# TSSC4, U5 small nuclear ribonucleoprotein TSSC4, Homo sapiens (entries 1 to 174 of 348)

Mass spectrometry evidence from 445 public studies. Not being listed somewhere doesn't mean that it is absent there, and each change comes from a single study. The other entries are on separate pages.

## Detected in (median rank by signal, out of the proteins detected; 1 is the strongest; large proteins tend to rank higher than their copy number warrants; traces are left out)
- HEK293A cells [rank 540 of 4400 (1 study)]
- IMR-90 cells [rank 1200 of 7500 (1 study)]
- EBC-1 cells [rank 1100 of 5000 (2 studies, 450 to 1800)]
- neural retina [rank 530 of 810 (1 study)]
- melanoma tumor [rank 1000 of 2700 (1 study)]
- SK-MEL-2 cells [rank 1800 of 6600 (1 study)]
- KM12C cells [rank 1900 of 6800 (1 study)]
- AMO-1 cells [rank 1700 of 5300 (1 study)]
- stem cell-derived islets [rank 1700 of 4700 (1 study)]
- Panc-1 cells [rank 2000 of 6600 (5 studies, 1300 to 2600)]
- lymphoma cell lines [rank 2400 of 9100 (1 study)]
- kidney endothelial cells [rank 2400 of 8500 (1 study)]
- aortic smooth muscle cells [rank 1900 of 5300 (1 study)]
- EA.hy926 cells [rank 2400 of 7900 (2 studies, 1500 to 3200)]
- HCT-15 cells [rank 2100 of 5900 (2 studies, 640 to 3500)]
- DLD-1 cells [rank 2600 of 8900 (3 studies, 2000 to 2800)]
- lung endothelial cells [rank 2600 of 8500 (1 study)]
- brain endothelial cells [rank 2600 of 8500 (1 study)]
- cardiac endothelial cells [rank 2600 of 8400 (1 study)]
- KM12SM cells [rank 2400 of 6700 (1 study)]
- skin fibroblasts [rank 2200 of 5700 (3 studies, 580 to 2400)]
- PANC-1 and stellate cell co-culture [rank 1400 of 2200 (1 study)]
- NLF cells [rank 1700 of 3600 (1 study)]
- neurons [rank 2200 of 5800 (1 study)]
- A2780 cells [rank 2600 of 7600 (2 studies, 2500 to 2600)]
- motor cortex [rank 1600 of 3000 (1 study)]
- aortic endothelial cells [rank 2800 of 8600 (1 study)]
- skin tumor [rank 2400 of 6500 (1 study)]
- CD4+CCR6+ T cells [rank 2100 of 5000 (1 study)]
- OV81.2 cells [rank 2600 of 7200 (1 study)]
- pericytes (Homo sapiens with Severe acute respiratory syndrome coronavirus 2) [rank 2500 of 6500 (1 study)]
- SCC61 cells [rank 1800 of 3300 (1 study)]
- lung adenocarcinoma cells [rank 2600 of 7100 (2 studies, 2000 to 3300)]
- HGEK-16 gingival keratinocytes (Homo sapiens with Aggregatibacter aphrophilus with Aggregatibacter actinomycetemcomitans) [rank 1800 of 3300 (1 study)]
- liver endothelial cells [rank 2900 of 8400 (1 study)]
- HGEK-16 gingival keratinocytes (Homo sapiens with Aggregatibacter actinomycetemcomitans) [rank 1800 of 3300 (1 study)]
- fibroblasts [rank 2500 of 6100 (2 studies, 1300 to 3600)]
- OPM-2 cells [rank 2900 of 8100 (1 study)]
- synovial fibroblasts [rank 1500 of 2200 (1 study)]
- HGEK-16 gingival keratinocytes [rank 1800 of 3100 (1 study)]
- HGEK-16 gingival keratinocytes (Homo sapiens with Aggregatibacter aphrophilus) [rank 1800 of 3300 (1 study)]
- blood outgrowth endothelial cells [rank 2900 of 8300 (1 study)]
- double-positive cells [rank 2500 of 5800 (1 study)]
- HUVEC [rank 2800 of 7500 (4 studies, 2600 to 4200)]
- peripheral blood mononuclear cells [rank 2500 of 5900 (2 studies, 2400 to 2600)]
- myotubes [rank 2300 of 4800 (1 study)]
- QBI-293 cells [rank 2800 of 7000 (1 study)]
- pericytes (Homo sapiens with Human immunodeficiency virus 1 with Severe acute respiratory syndrome coronavirus 2) [rank 2700 of 6500 (1 study)]
- Ramos cells [rank 2700 of 6600 (3 studies, 2200 to 4300)]
- MFM223 and MDA-MB-231 cells [rank 2800 of 6900 (1 study)]
- Calu-3 cells (Homo sapiens with Severe acute respiratory syndrome coronavirus 2) [rank 2900 of 7500 (2 studies, 1800 to 4100)]
- H460 cells [rank 2700 of 6500 (1 study)]
- OCI-AML3 cells [rank 1800 of 2900 (1 study)]
- endothelial colony forming cells [rank 3100 of 8300 (1 study)]
- Calu-3 cells [rank 3000 of 7400 (2 studies, 1800 to 4200)]
- HEL cells [rank 2500 of 5500 (1 study)]
- left ventricle myocardium [rank 1800 of 2800 (1 study)]
- PSN1 cells [rank 3300 of 8900 (1 study)]
- 1321N1 cells [rank 3600 of 11000 (1 study)]
- breast tumor [rank 2400 of 4900 (3 studies, 2400 to 3400)]
- neural progenitor cells [rank 2900 of 6500 (2 studies, 2500 to 3200)]
- A549-ACE2 cells (Homo sapiens with Severe acute respiratory syndrome-related coronavirus) [rank 2700 of 5700 (1 study)]
- BLM cells [rank 3100 of 7700 (1 study)]
- HaCaT cells [rank 2800 of 6200 (4 studies, 1600 to 4800)]
- melanoma cells [rank 2800 of 6100 (2 studies, 2700 to 2800)]
- cardiac fibroblasts [rank 2200 of 3900 (1 study)]
- dermal fibroblasts [rank 2700 of 5800 (3 studies, 2200 to 2800)]
- prostate cancer cells [rank 3500 of 9600 (1 study)]
- GAMG cells [rank 3100 of 7400 (1 study)]
- 22Rv1 cells [rank 2700 of 5800 (4 studies, 2200 to 3900)]
- HMC3 cells [rank 3200 of 8100 (2 studies, 2700 to 3700)]
- iPSC-derived cardiomyocytes [rank 2900 of 6500 (3 studies, 2200 to 4300)]
- SK-MEL-147 cells [rank 3200 of 8000 (1 study)]
- pancreas [rank 2700 of 5500 (2 studies, 1200 to 4100)]
- SQ20B cells [rank 2100 of 3200 (1 study)]
- NBL-S cells [rank 2300 of 3900 (1 study)]
- A549-ACE2 cells [rank 2800 of 5700 (1 study)]
- Jurkat cells [rank 3100 of 7100 (10 studies, middle half 2300 to 4200)]
- Hep3B2.1-7 cells [rank 3000 of 6600 (1 study)]
- BJ-5ta cells [rank 3000 of 6400 (1 study)]
- MDA-MB-231 cells [rank 3000 of 6400 (14 studies, middle half 2600 to 4100)]
- SK-N-SH cells (Homo sapiens with Severe acute respiratory syndrome coronavirus 2) [rank 2600 of 4600 (1 study)]
- cancer cell lines [rank 3200 of 7300 (1 study)]
- MD55A3 cells [rank 3300 of 7700 (1 study)]
- SNU-423 cells [rank 3100 of 6600 (1 study)]
- pancreatic cancer cell lines [rank 2200 of 3500 (1 study)]
- NCI-H1975 cells [rank 3400 of 7900 (1 study)]
- kidney organoids [rank 2500 of 4200 (1 study)]
- MM.1S cells [rank 3000 of 6100 (6 studies, 1800 to 5600)]
- HEK293 Flp-In cells [rank 3500 of 8400 (1 study)]
- JSQ-3 cells [rank 2200 of 3300 (1 study)]
- HEK293 cells [rank 3300 of 7100 (24 studies, middle half 2300 to 4200)]
- A549 cells [rank 3300 of 7300 (16 studies, middle half 2900 to 4200)]
- hESC-derived organoids [rank 3300 of 7200 (1 study)]
- HepG2 cells [rank 3400 of 7800 (12 studies, middle half 2800 to 4100)]
- iPSC-derived dopaminergic neurons [rank 3600 of 8800 (1 study)]
- T24 cells [rank 2900 of 5700 (3 studies, 290 to 3600)]
- LP-1 cells [rank 3500 of 8100 (1 study)]
- skin organoid epidermis [rank 3300 of 7100 (1 study)]
- colon cancer cells [rank 3000 of 6100 (1 study)]
- A375 cells [rank 3100 of 6200 (9 studies, middle half 2800 to 3700)]
- HSMM-C3 cells [rank 2500 of 4100 (1 study)]
- colon organoids [rank 3400 of 7500 (1 study)]
- PC-3 cells [rank 3400 of 7500 (5 studies, 1700 to 3900)]
- induced neurons [rank 3400 of 7600 (3 studies, 3100 to 5600)]
- skin [rank 2700 of 4700 (1 study)]
- glioma stem cells [rank 3600 of 8500 (2 studies, 3300 to 4000)]
- iPSC-derived macrophages [rank 2900 of 5300 (1 study)]
- pancreatic cancer cells [rank 3300 of 7000 (2 studies, 1400 to 5300)]
- RKO cells [rank 3400 of 7300 (2 studies)]
- Flp-In 293 cells [rank 3500 of 7700 (1 study)]
- SK-N-BE(2) cells [rank 3300 of 6600 (2 studies, 3100 to 3400)]
- BeWo b30 cells [rank 2600 of 4000 (1 study)]
- JeKo-1 cells [rank 3000 of 5500 (1 study)]
- MelJuSo cells [rank 3300 of 6700 (1 study)]
- H1299 cells [rank 3500 of 7300 (3 studies, 2600 to 4500)]
- leukemic stem/progenitor cells [rank 3600 of 7800 (1 study)]
- HT-1080 cells [rank 3700 of 8200 (3 studies, 2100 to 4500)]
- U-87 MG cells [rank 3600 of 7900 (2 studies, 3400 to 3900)]
- THP-1 cells [rank 3200 of 6200 (6 studies, 2900 to 3800)]
- ovarian tumor [rank 3700 of 8100 (2 studies, 3500 to 3900)]
- pericytes [rank 3300 of 6500 (1 study)]
- neural stem cells [rank 3800 of 8400 (2 studies, 3600 to 3900)]
- T-REx-293 cells [rank 3900 of 8900 (1 study)]
- Kasumi-1 cells [rank 2700 of 4200 (1 study)]
- brain organoids (Homo sapiens with Oropouche virus) [rank 3000 of 5200 (1 study)]
- K562 cells [rank 3300 of 6600 (14 studies, middle half 2800 to 3800)]
- HT-29 cells [rank 4000 of 9100 (3 studies, 2800 to 4300)]
- A375R cells [rank 3100 of 5600 (1 study)]
- pancreatic islets [rank 3000 of 5200 (2 studies, 1900 to 4100)]
- SK-MEL-28 cells [rank 4300 of 11000 (1 study)]
- MCF-7 cells [rank 3600 of 7400 (7 studies, 1700 to 4800)]
- brain microvascular endothelial cells [rank 2900 of 4900 (5 studies, 2300 to 3400)]
- U1 cells (Homo sapiens with Human immunodeficiency virus 1) [rank 3400 of 6400 (1 study)]
- HCT116 cells [rank 3400 of 6500 (16 studies, middle half 3100 to 3900)]
- H4 cells [rank 3000 of 5100 (1 study)]
- OKF6/TERT1 cells [rank 2700 of 4100 (1 study)]
- MIA PaCa-2 cells [rank 3300 of 6100 (5 studies, 2600 to 4200)]
- umbilical vein endothelial cells [rank 3300 of 6200 (2 studies, 2500 to 4100)]
- A549 cells (Homo sapiens with Human adenovirus C serotype 5) [rank 3200 of 5600 (1 study)]
- HAP1 cells [rank 3600 of 7300 (6 studies, 2200 to 5100)]
- SW480 cells [rank 3500 of 6900 (5 studies, 1900 to 4100)]
- monocytes [rank 2600 of 3900 (1 study)]
- SK-N-BE(2) cells (Homo sapiens with Human alphaherpesvirus 3) [rank 3200 of 5600 (1 study)]
- A549 cells (Homo sapiens with Influenza B virus) [rank 3100 of 5300 (1 study)]
- THP-1 macrophages [rank 3200 of 5600 (4 studies, 2600 to 4400)]
- EGI-1 cells [rank 3300 of 5800 (1 study)]
- naive T cells [rank 3200 of 5400 (1 study)]
- mesenchymal stem cells [rank 3600 of 6900 (2 studies, 3500 to 3700)]
- Caco-2 cells (Homo sapiens with Severe acute respiratory syndrome coronavirus 2) [rank 3300 of 5900 (2 studies, 2900 to 3800)]
- HEK293T cells [rank 3600 of 7100 (21 studies, middle half 2400 to 4300)]
- A431 cells [rank 3900 of 8000 (2 studies, 3200 to 4600)]
- LS180 cells [rank 4500 of 11000 (1 study)]
- MCF10A cells [rank 3700 of 7400 (3 studies, 510 to 4400)]
- VL-17A cells [rank 3400 of 6100 (1 study)]
- OVCAR-8 cells [rank 3500 of 6300 (2 studies, 3200 to 3800)]
- valve interstitial cells [rank 3800 of 7600 (1 study)]
- SCC13 cells [rank 2900 of 4400 (1 study)]
- articular chondrocytes [rank 3800 of 7200 (1 study)]
- SH-SY5Y cells [rank 3800 of 7500 (11 studies, middle half 2800 to 4900)]
- OCI-AML2 cells [rank 2900 of 4400 (1 study)]
- U937 cells [rank 3600 of 6400 (3 studies, 3400 to 4400)]
- colon [rank 3300 of 5600 (2 studies, 3000 to 3700)]
- AC16 cells [rank 3600 of 6500 (2 studies, 3100 to 4000)]
- SUM159PT cells [rank 3600 of 6400 (3 studies, 2500 to 3600)]
- telencephalic organoids [rank 3500 of 5900 (1 study)]
- A549-ACE2 cells (Homo sapiens with Severe acute respiratory syndrome coronavirus 2) [rank 3500 of 6000 (2 studies, 2600 to 4400)]
- K029A cells [rank 3700 of 6600 (1 study)]
- cerebral organoids [rank 3700 of 6800 (2 studies, 2600 to 4900)]
- SW620 cells [rank 3700 of 6800 (3 studies, 2000 to 4700)]
- UM-UC-3 cells [rank 3300 of 5200 (1 study)]
- blastocyst [rank 3500 of 5800 (1 study)]
- keratinocytes [rank 3000 of 4300 (1 study)]
- OVCAR-3 cells [rank 4300 of 8700 (2 studies, 3000 to 5500)]